== RPL25 (Large ribosomal subunit protein uL23) in Saccharomyces cerevisiae [P04456] ==

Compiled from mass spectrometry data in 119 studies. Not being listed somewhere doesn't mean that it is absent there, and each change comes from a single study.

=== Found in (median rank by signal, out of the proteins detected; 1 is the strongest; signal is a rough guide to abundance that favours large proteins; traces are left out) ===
- cultured cells; no. 110 of 2700 (96 studies, middle half 70 to 170)
- meiotic cells; no. 190 of 2600 (1 study)
- colonies; no. 250 of 2500 (1 study)
- yeast bread (Triticum aestivum with Saccharomyces cerevisiae); no. 290 of 1400 (1 study)

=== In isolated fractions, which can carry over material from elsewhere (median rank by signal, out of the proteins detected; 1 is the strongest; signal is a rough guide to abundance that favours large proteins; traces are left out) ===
- cultured cells, polysome fraction F3; no. 9 of 840 (1 study)
- cultured cells, polysome fraction F4; no. 16 of 810 (1 study)
- cultured cells, size-exclusion fraction 5 (high molecular weight); no. 15 of 610 (1 study)
- cultured cells, crude membranes; no. 36 of 3500 (1 study)
- cultured cells, size-exclusion fraction 6 (high molecular weight); no. 15 of 580 (1 study)
- cultured cells, 78,000 g pellet; no. 34 of 2800 (1 study)
- cultured cells, heavy polysome fraction F5; no. 17 of 680 (1 study)
- cultured cells, 24,000 g pellet; no. 39 of 3400 (1 study)
- cultured cells, 12,000 g pellet; no. 43 of 3600 (1 study)
- cultured cells, polysome fraction F2 (disomes); no. 22 of 920 (1 study)
- cultured cells, monosome fraction F1; no. 25 of 1000 (1 study)
- cultured cells, 6,000 g pellet; no. 51 of 4000 (1 study)
- cultured cells, 1,000 g pellet; no. 53 of 3900 (1 study)
- cultured cells, insoluble fraction; no. 48 of 3000 (2 studies, 45 to 52)
- cultured cells, 3,000 g pellet; no. 69 of 3900 (1 study)
- cultured cells, soluble fraction; no. 62 of 2200 (4 studies, 32 to 210)
- cultured cells, cytosol; no. 68 of 2600 (1 study)
- cultured cells, ribosomes; no. 60 of 1900 (1 study)
- cultured cells, mitochondria; no. 130 of 2900 (4 studies, 82 to 700)
- cultured cells, nucleus; no. 160 of 3400 (2 studies, 77 to 240)
- cultured cells, pellet fraction (high molecular weight complexes); no. 85 of 830 (1 study)
- cultured cells, carbonate-washed membranes; no. 210 of 2900 (1 study)
- cultured cells, chromatin; no. 260 of 4300 (2 studies, 56 to 460)
- cultured cells, vacuoles; no. 320 of 2000 (2 studies, 310 to 320)

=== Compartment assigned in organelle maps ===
- ribosome; yeast cells

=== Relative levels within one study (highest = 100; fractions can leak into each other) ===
- fractions of cultured cells: crude membranes 100, whole 46, carbonate-washed membranes 40, ER membranes, Rtn1 immunoisolation 23
- fractions of cultured cells: 100 kDa filter retentate 100, 50 kDa filter retentate 2, 30 kDa filter retentate 1
- fractions of cultured cells: 78,000 g pellet 100, 24,000 g pellet 41, cytosol 29, 1,000 g pellet 23, down to 6,000 g pellet 18

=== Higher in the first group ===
- 12 °C vs 30 °C, in Saccharomyces cerevisiae bioethanol strain Ethanol Red grown in anaerobic glucose-limited chemostats: 3.3-fold (n=3)
- Zeocin vs untreated, in wild-type cells, in chromatin fraction of alpha-factor G1-arrested Saccharomyces cerevisiae cells: 1.3-fold (n=3)
- 0.45 mM H2O2 (15 min) vs untreated, monosome fraction, in sucrose gradient fractions of formaldehyde-crosslinked cytoplasmic extracts from Saccharomyces cerevisiae BY4741 cells: 4-fold (n=4)
- 10 mM 3-AT (15 min) vs untreated, monosome fraction, in sucrose gradient fractions of formaldehyde-crosslinked cytoplasmic extracts from Saccharomyces cerevisiae BY4741 cells: 4.4-fold (n=4)
- 2 h recovery vs YPE growth, wild type, in Saccharomyces cerevisiae cells: 1.6-fold (n=3)
- atg13 deletion vs wild type, both under nitrogen starvation, in Saccharomyces cerevisiae W303-derived yeast cells: 1.6-fold (n=3)
- atg13 pho81 double deletion vs wild type, both under nitrogen starvation, in Saccharomyces cerevisiae W303-derived yeast cells: 1.6-fold (n=3)

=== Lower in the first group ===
- tunicamycin (4 h) vs untreated, in wild-type Saccharomyces cerevisiae cells grown in SCD medium: 2-fold (n=4)
- tunicamycin (4 h) vs untreated, in rpn4 deletion cells, in wild-type Saccharomyces cerevisiae cells grown in SCD medium: 1.6-fold (n=4)
- 37 °C for 30 min then recovery at 25 °C vs 25 °C, in soluble fraction of Saccharomyces cerevisiae cultures: 2.2-fold (n=3)
- nitrogen limitation (C/N 30) vs carbon limitation, in Saccharomyces cerevisiae chemostat cultures at dilution rate 0.2 per hour: 2.6-fold (n=2)
- nitrogen limitation (C/N 50) vs carbon limitation, in Saccharomyces cerevisiae chemostat cultures at dilution rate 0.2 per hour: 3.6-fold (n=2)
- 42 °C for 60 min vs 25 °C, Hsf1-depleted Msn2/4-deleted cells, in Saccharomyces cerevisiae cells: 1.9-fold (n=3)
- Hsf1 depletion with Msn2/Msn4 deletion vs wild type, at 37 °C for 60 min, in Saccharomyces cerevisiae cells: 1.8-fold (n=3)
- 8 mM DTT (2 h) vs untreated, in whole-cell homogenate of Saccharomyces cerevisiae (strain SSY122) cells grown in SCD medium: 2-fold (n=3)
- ethanol vs glucose as carbon source, wild type, in Saccharomyces cerevisiae cells: 1.7-fold (n=4)

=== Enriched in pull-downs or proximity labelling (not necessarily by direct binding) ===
- Nhp2-myc pull-down vs control pull-down, in anti-myc immunoprecipitates from Saccharomyces cerevisiae cells: 4.5-fold (n=3)
- Myc-tagged wild-type Stm1 pull-down vs control pull-down, in anti-Myc pull-downs from Saccharomyces cerevisiae cells: 36-fold (n=3)
- Myc-tagged N-terminal deletion Stm1 pull-down vs control pull-down, in anti-Myc pull-downs from Saccharomyces cerevisiae cells: 21-fold (n=3)
- Stm1 pull-down vs GFP control pull-down, in anti-c-Myc pull-downs from Saccharomyces cerevisiae cells treated with cycloheximide: 40-fold (n=3)
- Stm1 deltaIDR pull-down vs GFP control pull-down, in anti-c-Myc pull-downs from Saccharomyces cerevisiae cells treated with cycloheximide: 24-fold (n=3)
- Prp43-TAP pull-down vs untagged control pull-down, in TAP pull-downs from Saccharomyces cerevisiae BY4741 cells grown in YPD: 5.5-fold (n=4)

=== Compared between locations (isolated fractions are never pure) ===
- pellet vs supernatant fraction, unstressed, in high-speed sedimentation fractions of cross-linked lysate of Saccharomyces cerevisiae cells expressing Myc-tagged Tpk3: 2.1-fold lower (n=3)
- Elo3-isolated ER membranes vs whole cell lysate, in Saccharomyces cerevisiae cells expressing Elo3 bait grown in SCD complete medium: 7.2-fold lower (n=3)
- Rtn1-isolated ER membranes vs whole cell lysate, in Saccharomyces cerevisiae cells expressing Rtn1 bait grown in SCD complete medium: 7.3-fold lower (n=3)

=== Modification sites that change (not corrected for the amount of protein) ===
- S69 phosphorylation (P04456): nitrogen starvation vs exponential growth, wild type, in Saccharomyces cerevisiae wild-type cells grown in synthetic dextrose complete medium: 1.5-fold higher (n=6)
- T119 phosphorylation (P04456): nitrogen starvation vs exponential growth, wild type, in Saccharomyces cerevisiae wild-type cells grown in synthetic dextrose complete medium: 1.7-fold higher (n=6)
- T8 phosphorylation (P04456): nitrogen starvation vs exponential growth, wild type, in Saccharomyces cerevisiae wild-type cells grown in synthetic dextrose complete medium: 1.6-fold lower (n=6)